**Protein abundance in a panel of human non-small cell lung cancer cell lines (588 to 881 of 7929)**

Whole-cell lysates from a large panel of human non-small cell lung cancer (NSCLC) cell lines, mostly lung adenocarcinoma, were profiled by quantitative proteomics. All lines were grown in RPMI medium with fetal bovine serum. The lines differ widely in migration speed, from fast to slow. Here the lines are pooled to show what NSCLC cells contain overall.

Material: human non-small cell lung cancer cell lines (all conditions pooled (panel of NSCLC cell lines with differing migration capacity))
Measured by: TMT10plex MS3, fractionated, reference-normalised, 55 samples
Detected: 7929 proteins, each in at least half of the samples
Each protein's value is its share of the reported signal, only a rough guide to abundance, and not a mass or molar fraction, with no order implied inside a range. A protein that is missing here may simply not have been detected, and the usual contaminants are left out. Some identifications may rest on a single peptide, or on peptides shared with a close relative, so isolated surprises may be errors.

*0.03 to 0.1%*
ACAA2 (3-ketoacyl-CoA thiolase, mitochondrial) [P42765]; ACTN1 (Alpha-actinin-1) [P12814]; ALDH3A1 (Aldehyde dehydrogenase, dimeric NADP-preferring) [P30838]; ANP32A (Acidic leucine-rich nuclear phosphoprotein 32 family member A) [P39687]; BAIAP2L1 (BAR/IMD domain-containing adapter protein 2-like 1) [Q9UHR4]; BLVRA (Biliverdin reductase A) [P53004]; CACYBP (Calcyclin-binding protein) [Q9HB71]; CCAR2 (Cell cycle and apoptosis regulator protein 2) [Q8N163]; CD2AP (CD2-associated protein) [Q9Y5K6]; CDC37 (Hsp90 co-chaperone Cdc37) [Q16543]; CDV3 (Protein CDV3 homolog) [Q9UKY7]; CKAP5 (Cytoskeleton-associated protein 5) [Q14008]; CLIC4 (Chloride intracellular channel protein 4) [Q9Y696]; COPS4 (COP9 signalosome complex subunit 4) [Q9BT78]; CPNE3 (Copine-3) [O75131]; CTSB (Cathepsin B) [P07858]; CYCS (Cytochrome c) [P99999]; DDAH1 (N(G),N(G)-dimethylarginine dimethylaminohydrolase 1) [O94760]; DDX19A (ATP-dependent RNA helicase DDX19A) [Q9NUU7]; DDX42 (ATP-dependent RNA helicase DDX42) [Q86XP3]; DNAJC7 (DnaJ homolog subfamily C member 7) [Q99615]; DNM1L (Dynamin-1-like protein) [O00429]; EIF2S2 (Eukaryotic translation initiation factor 2 subunit 2) [P20042]; EIF3D (Eukaryotic translation initiation factor 3 subunit D) [O15371]; EIF3E (Eukaryotic translation initiation factor 3 subunit E) [P60228]; EIF5 (Eukaryotic translation initiation factor 5) [P55010]; EIF6 (Eukaryotic translation initiation factor 6) [P56537]; ELAVL1 (ELAV-like protein 1) [Q15717]; ELOB (Elongin-B) [Q15370].
EPB41L2 (Band 4.1-like protein 2) [O43491]; EPPK1 (Epiplakin) [P58107]; FLII (Protein flightless-1 homolog) [Q13045]; FLNC (Filamin-C) [Q14315]; GGCT (Gamma-glutamylcyclotransferase) [O75223]; GLOD4 (Glyoxalase domain-containing protein 4) [Q9HC38]; GNS (N-acetylglucosamine-6-sulfatase) [P15586]; HDGF (Hepatoma-derived growth factor) [P51858]; HEXA (Beta-hexosaminidase subunit alpha) [P06865]; HSD17B10 (3-hydroxyacyl-CoA dehydrogenase type-2) [Q99714]; IARS2 (Isoleucine--tRNA ligase, mitochondrial) [Q9NSE4]; IDH3A (Isocitrate dehydrogenase [NAD] subunit alpha, mitochondrial) [P50213]; ILF2 (Interleukin enhancer-binding factor 2) [Q12905]; ITGAV (Integrin alpha-V) [P06756]; IVD (Isovaleryl-CoA dehydrogenase, mitochondrial) [P26440]; LAMP1 (Lysosome-associated membrane glycoprotein 1) [P11279]; LRBA (Lipopolysaccharide-responsive and beige-like anchor protein) [P50851]; MYDGF (Myeloid-derived growth factor) [Q969H8]; MYH10 (Myosin-10) [P35580]; MYO1C (Unconventional myosin-Ic) [O00159]; NDUFA4 (Cytochrome c oxidase subunit NDUFA4) [O00483]; NIT2 (Omega-amidase NIT2) [Q9NQR4]; NLN (Neurolysin, mitochondrial) [Q9BYT8]; NUP153 (Nuclear pore complex protein Nup153) [P49790]; NUP93 (Nuclear pore complex protein Nup93) [Q8N1F7]; OPA1 (Dynamin-like GTPase OPA1, mitochondrial) [O60313]; PDLIM1 (PDZ and LIM domain protein 1) [O00151]; PMPCB (Mitochondrial-processing peptidase subunit beta) [O75439]; PPP1R12A (Protein phosphatase 1 regulatory subunit 12A) [O14974].
PPP1R7 (Protein phosphatase 1 regulatory subunit 7) [Q15435]; PRMT5 (Protein arginine N-methyltransferase 5) [O14744]; PRPF19 (Pre-mRNA-processing factor 19) [Q9UMS4]; PRRC1 (Protein PRRC1) [Q96M27]; PSMB2 (Proteasome subunit beta type-2) [P49721]; PSMB3 (Proteasome subunit beta type-3) [P49720]; PSMB4 (Proteasome subunit beta type-4) [P28070]; PXN (Paxillin) [P49023]; RBM4B (RNA-binding protein 4B) [Q9BQ04]; RDX (Radixin) [P35241]; RHOC (Rho-related GTP-binding protein RhoC) [P08134]; ROCK2 (Rho-associated protein kinase 2) [O75116]; RPA1 (Replication protein A 70 kDa DNA-binding subunit) [P27694]; RPL11 (Large ribosomal subunit protein uL5) [P62913]; RPL21 (Large ribosomal subunit protein eL21) [P46778]; RTRAF (RNA transcription, translation and transport factor protein) [Q9Y224]; SART1 (U4/U6.U5 tri-snRNP-associated protein 1) [O43290]; SCRN1 (Secernin-1) [Q12765]; SEC23A (Protein transport protein Sec23A) [Q15436]; SLIRP (SRA stem-loop-interacting RNA-binding protein, mitochondrial) [Q9GZT3]; SMARCC2 (SWI/SNF complex subunit SMARCC2) [Q8TAQ2]; SMC4 (Structural maintenance of chromosomes protein 4) [Q9NTJ3]; SNX2 (Sorting nexin-2) [O60749]; SNX3 (Sorting nexin-3) [O60493]; SON (Protein SON) [P18583]; SORD (Sorbitol dehydrogenase) [Q00796]; SRP14 (Signal recognition particle 14 kDa protein) [P37108]; SRSF7 (Serine/arginine-rich splicing factor 7) [Q16629]; SSB (Lupus La protein) [P05455].
SSBP1 (Single-stranded DNA-binding protein, mitochondrial) [Q04837]; SUPT5H (Transcription elongation factor SPT5) [O00267]; TJP1 (Tight junction protein 1) [Q07157]; TPD52 (Tumor protein D52) [P55327]; TPD52L2 (Tumor protein D54) [O43399]; TPM4 (Tropomyosin alpha-4 chain) [P67936]; XRN2 (5'-3' exoribonuclease 2) [Q9H0D6]; ZC3H15 (Zinc finger CCCH domain-containing protein 15) [Q8WU90].

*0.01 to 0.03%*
ABCF1 (ATP-binding cassette sub-family F member 1) [Q8NE71]; ACIN1 (Apoptotic chromatin condensation inducer in the nucleus) [Q9UKV3]; ADK (Adenosine kinase) [P55263]; AHCYL1 (S-adenosylhomocysteine hydrolase-like protein 1) [O43865]; AK1 (Adenylate kinase isoenzyme 1) [P00568]; AK3 (GTP:AMP phosphotransferase AK3, mitochondrial) [Q9UIJ7]; AKR1C1 (Aldo-keto reductase family 1 member C1) [Q04828]; AKR7A2 (Aflatoxin B1 aldehyde reductase member 2) [O43488]; ALDH2 (Aldehyde dehydrogenase, mitochondrial) [P05091]; ANLN (Anillin) [Q9NQW6]; AP1B1 (AP-1 complex subunit beta-1) [Q10567]; AP2M1 (AP-2 complex subunit mu) [Q96CW1]; AP3B1 (AP-3 complex subunit beta-1) [O00203]; APEH (Acylamino-acid-releasing enzyme) [P13798]; API5 (Apoptosis inhibitor 5) [Q9BZZ5]; APRT (Adenine phosphoribosyltransferase) [P07741]; ARHGAP1 (Rho GTPase-activating protein 1) [Q07960]; ARPC5 (Actin-related protein 2/3 complex subunit 5) [O15511]; ASPH (Aspartyl/asparaginyl beta-hydroxylase) [Q12797]; ASS1 (Argininosuccinate synthase) [P00966]; ATP2A2 (Sarcoplasmic/endoplasmic reticulum calcium ATPase 2) [P16615]; ATP5F1D (ATP synthase F(1) complex subunit delta, mitochondrial) [P30049]; ATP5F1E (ATP synthase F(1) complex subunit epsilon, mitochondrial) [P56381]; ATP6V1B2 (V-type proton ATPase subunit B, brain isoform) [P21281].
ATXN10 (Ataxin-10) [Q9UBB4]; BAG6 (Large proline-rich protein BAG6) [P46379]; BASP1 (Brain acid soluble protein 1) [P80723]; BOP1 (Ribosome biogenesis protein BOP1) [Q14137]; BTF3 (Transcription factor BTF3) [P20290]; CANX (Calnexin) [P27824]; CAPN1 (Calpain-1 catalytic subunit) [P07384]; CAPN2 (Calpain-2 catalytic subunit) [P17655]; CCAR1 (Cell division cycle and apoptosis regulator protein 1) [Q8IX12]; CDC42BPB (Serine/threonine-protein kinase MRCK beta) [Q9Y5S2]; CDC5L (Cell division cycle 5-like protein) [Q99459]; CSNK2A3 (Casein kinase II subunit alpha 3) [Q8NEV1]; CSNK2B (Casein kinase II subunit beta) [P67870]; CSTF2 (Cleavage stimulation factor subunit 2) [P33240]; CTNNB1 (Catenin beta-1) [P35222]; DBN1 (Drebrin) [Q16643]; DBNL (Drebrin-like protein) [Q9UJU6]; DCTN1 (Dynactin subunit 1) [Q14203]; DDX27 (Probable ATP-dependent RNA helicase DDX27) [Q96GQ7]; DKC1 (H/ACA ribonucleoprotein complex subunit DKC1) [O60832]; DNAJA1 (DnaJ homolog subfamily A member 1) [P31689]; DNAJC3 (DnaJ homolog subfamily C member 3) [Q13217]; DNAJC8 (DnaJ homolog subfamily C member 8) [O75937]; DNMT1 (DNA (cytosine-5)-methyltransferase 1) [P26358].
DSTN (Destrin) [P60981]; DYNC1I2 (Cytoplasmic dynein 1 intermediate chain 2) [Q13409]; DYNC1LI1 (Cytoplasmic dynein 1 light intermediate chain 1) [Q9Y6G9]; ECPAS (Proteasome adapter and scaffold protein ECM29) [Q5VYK3]; EDC4 (Enhancer of mRNA-decapping protein 4) [Q6P2E9]; EEF1A2 (Elongation factor 1-alpha 2) [Q05639]; EHD4 (EH domain-containing protein 4) [Q9H223]; EIF4G2 (Eukaryotic translation initiation factor 4 gamma 2) [P78344]; ELOC (Elongin-C) [Q15369]; EML4 (Echinoderm microtubule-associated protein-like 4) [Q9HC35]; EPS8L2 (Epidermal growth factor receptor kinase substrate 8-like protein 2) [Q9H6S3]; ERLIN2 (Erlin-2) [O94905]; ETF1 (Eukaryotic peptide chain release factor subunit 1) [P62495]; EVPL (Envoplakin) [Q92817]; FAM136A (Protein FAM136A) [Q96C01]; FEN1 (Flap endonuclease 1) [P39748]; FKBP10 (Peptidyl-prolyl cis-trans isomerase FKBP10) [Q96AY3]; FKBP9 (Peptidyl-prolyl cis-trans isomerase FKBP9) [O95302]; FXR1 (RNA-binding protein FXR1) [P51114]; G3BP2 (Ras GTPase-activating protein-binding protein 2) [Q9UN86]; GFM1 (Elongation factor G, mitochondrial) [Q96RP9]; GFUS (GDP-L-fucose synthase) [Q13630]; GLRX3 (Glutaredoxin-3) [O76003]; GLS (Glutaminase kidney isoform, mitochondrial) [O94925].
GMFB (Glia maturation factor beta) [P60983]; GNB1 (Guanine nucleotide-binding protein G(I)/G(S)/G(T) subunit beta-1) [P62873]; GNL3 (Guanine nucleotide-binding protein-like 3) [Q9BVP2]; GORASP2 (Golgi reassembly-stacking protein 2) [Q9H8Y8]; GPX4 (Phospholipid hydroperoxide glutathione peroxidase GPX4) [P36969]; GSS (Glutathione synthetase) [P48637]; HGS (Hepatocyte growth factor-regulated tyrosine kinase substrate) [O14964]; HIBADH (3-hydroxyisobutyrate dehydrogenase, mitochondrial) [P31937]; HMGB1 (High mobility group protein B1) [P09429]; HSPA4L (Heat shock 70 kDa protein 4L) [O95757]; IPO7 (Importin-7) [O95373]; ITGA2 (Integrin alpha-2) [P17301]; JPT2 (Jupiter microtubule associated homolog 2) [Q9H910]; LACTB2 (Endoribonuclease LACTB2) [Q53H82]; LRRC47 (Leucine-rich repeat-containing protein 47) [Q8N1G4]; LRRC59 (Leucine-rich repeat-containing protein 59) [Q96AG4]; LSM6 (U6 snRNA-associated Sm-like protein LSm6) [P62312]; MAPK1 (Mitogen-activated protein kinase 1) [P28482]; MAPRE1 (Microtubule-associated protein RP/EB family member 1) [Q15691]; MCCC2 (Methylcrotonoyl-CoA carboxylase beta chain, mitochondrial) [Q9HCC0]; MCM5 (DNA replication licensing factor MCM5) [P33992]; MROH6 (Maestro heat-like repeat-containing protein family member 6) [A6NGR9]; MTHFD2 (Bifunctional methylenetetrahydrofolate dehydrogenase/cyclohydrolase, mitochondrial) [P13995]; MYH14 (Myosin-14) [Q7Z406].
MYL1 (Myosin light chain 1/3, skeletal muscle isoform) [P05976]; MYO6 (Unconventional myosin-VI) [Q9UM54]; NAA10 (N-alpha-acetyltransferase 10) [P41227]; NANS (N-acetylneuraminate-9-phosphate synthase) [Q9NR45]; NAP1L1 (Nucleosome assembly protein 1-like 1) [P55209]; NAP1L4 (Nucleosome assembly protein 1-like 4) [Q99733]; NUDT5 (ADP-sugar pyrophosphatase) [Q9UKK9]; NUFIP2 (FMR1-interacting protein NUFIP2) [Q7Z417]; NUP214 (Nuclear pore complex protein Nup214) [P35658]; NUP98 (Nuclear pore complex protein Nup98-Nup96) [P52948]; OAT (Ornithine aminotransferase, mitochondrial) [P04181]; OGDH (2-oxoglutarate dehydrogenase complex component E1) [Q02218]; OXCT1 (Succinyl-CoA:3-ketoacid coenzyme A transferase 1, mitochondrial) [P55809]; PABPC4 (Polyadenylate-binding protein 4) [Q13310]; PACSIN2 (Protein kinase C and casein kinase substrate in neurons protein 2) [Q9UNF0]; PAFAH1B1 (Platelet-activating factor acetylhydrolase IB subunit beta) [P43034]; PALLD (Palladin) [Q8WX93]; PCBP2 (Poly(rC)-binding protein 2) [Q15366]; PCNP (PEST proteolytic signal-containing nuclear protein) [Q8WW12]; PDAP1 (28 kDa heat- and acid-stable phosphoprotein) [Q13442]; PDLIM5 (PDZ and LIM domain protein 5) [Q96HC4]; PFKM (ATP-dependent 6-phosphofructokinase, muscle type) [P08237]; PGLS (6-phosphogluconolactonase) [O95336]; PGM3 (Phosphoacetylglucosamine mutase) [O95394].
PITRM1 (Presequence protease, mitochondrial) [Q5JRX3]; PLS1 (Plastin-1) [Q14651]; PNN (Pinin) [Q9H307]; PNP (Purine nucleoside phosphorylase) [P00491]; PPA2 (Inorganic pyrophosphatase 2, mitochondrial) [Q9H2U2]; PPIL1 (Peptidyl-prolyl cis-trans isomerase-like 1) [Q9Y3C6]; PPL (Periplakin) [O60437]; PPME1 (Protein phosphatase methylesterase 1) [Q9Y570]; PPP3CA (Protein phosphatase 3 catalytic subunit alpha) [Q08209]; PRKAR2A (cAMP-dependent protein kinase type II-alpha regulatory subunit) [P13861]; PRMT1 (Protein arginine N-methyltransferase 1) [Q99873]; PRPF40A (Pre-mRNA-processing factor 40 homolog A) [O75400]; PSMC5 (26S proteasome regulatory subunit 8) [P62195]; PSMD14 (26S proteasome non-ATPase regulatory subunit 14) [O00487]; PSMD5 (26S proteasome non-ATPase regulatory subunit 5) [Q16401]; PSME3 (Proteasome activator complex subunit 3) [P61289]; PTBP1 (Polypyrimidine tract-binding protein 1) [P26599]; PUM1 (Pumilio homolog 1) [Q14671]; QARS1 (Glutamine--tRNA ligase) [P47897]; QDPR (Dihydropteridine reductase) [P09417]; RAB11B (Ras-related protein Rab-11B) [Q15907]; RAB1A (Ras-related protein Rab-1A) [P62820]; RAD50 (DNA repair protein RAD50) [Q92878]; RALA (Ras-related protein Ral-A) [P11233].
RO60 (RNA-binding protein RO60) [P10155]; RPL10L (Ribosomal protein uL16-like) [Q96L21]; RPL12 (Large ribosomal subunit protein uL11) [P30050]; RPL15 (Large ribosomal subunit protein eL15) [P61313]; RPL17 (Large ribosomal subunit protein uL22) [P18621]; RPL24 (Large ribosomal subunit protein eL24) [P83731]; RPN1 (Dolichyl-diphosphooligosaccharide--protein glycosyltransferase subunit 1) [P04843]; RPS21 (Small ribosomal subunit protein eS21) [P63220]; RPS24 (Small ribosomal subunit protein eS24) [P62847]; RPS5 (Small ribosomal subunit protein uS7) [P46782]; S100A16 (Protein S100-A16) [Q96FQ6]; SAP18 (Histone deacetylase complex subunit SAP18) [O00422]; SAR1A (Small COPII coat GTPase SAR1A) [Q9NR31]; SBDS (Ribosome maturation protein SBDS) [Q9Y3A5]; SEC16A (Protein transport protein Sec16A) [O15027]; SEPTIN11 (Septin-11) [Q9NVA2]; SF1 (Splicing factor 1) [Q15637]; SFXN1 (Sideroflexin-1) [Q9H9B4]; SH3GL1 (Endophilin-A2) [Q99961]; SKP1 (S-phase kinase-associated protein 1) [P63208]; SMC2 (Structural maintenance of chromosomes protein 2) [O95347]; SMCHD1 (Structural maintenance of chromosomes flexible hinge domain-containing protein 1) [A6NHR9]; SNRPE (Small nuclear ribonucleoprotein E) [P62304]; SNU13 (NHP2-like protein 1) [P55769].
SNX6 (Sorting nexin-6) [Q9UNH7]; SQOR (Sulfide:quinone oxidoreductase, mitochondrial) [Q9Y6N5]; SRP54 (Signal recognition particle subunit SRP54) [P61011]; SRP68 (Signal recognition particle subunit SRP68) [Q9UHB9]; SRP9 (Signal recognition particle 9 kDa protein) [P49458]; SRRT (Serrate RNA effector molecule homolog) [Q9BXP5]; SSRP1 (FACT complex subunit SSRP1) [Q08945]; STAT1 (Signal transducer and activator of transcription 1-alpha/beta) [P42224]; STK24 (Serine/threonine-protein kinase 24) [Q9Y6E0]; SUMO2 (Small ubiquitin-related modifier 2) [P61956]; TAF15 (TATA-binding protein-associated factor 2N) [Q92804]; TARDBP (TAR DNA-binding protein 43) [Q13148]; TFG (Protein TFG) [Q92734]; TMSB4X (Thymosin beta-4) [P62328]; TNKS1BP1 (182 kDa tankyrase-1-binding protein) [Q9C0C2]; TRMT10C (tRNA methyltransferase 10 homolog C) [Q7L0Y3]; UBA6 (Ubiquitin-like modifier-activating enzyme 6) [A0AVT1]; UBAP2L (Ubiquitin-associated protein 2-like) [Q14157]; UBQLN1 (Ubiquilin-1) [Q9UMX0]; UBR4 (E3 ubiquitin-protein ligase UBR4) [Q5T4S7]; UFL1 (E3 UFM1-protein ligase 1) [O94874]; UNC45A (Protein unc-45 homolog A) [Q9H3U1]; USP14 (Ubiquitin carboxyl-terminal hydrolase 14) [P54578]; USP7 (Ubiquitin carboxyl-terminal hydrolase 7) [Q93009].
VPS26A (Vacuolar protein sorting-associated protein 26A) [O75436]; VPS4B (Vacuolar protein sorting-associated protein 4B) [O75351]; YWHAH (14-3-3 protein eta) [Q04917]; YWHAQ (14-3-3 protein theta) [P27348]; ZFR (Zinc finger RNA-binding protein) [Q96KR1]; ZNF185 (Zinc finger protein 185) [O15231]; ZNF638 (Zinc finger protein 638) [Q14966].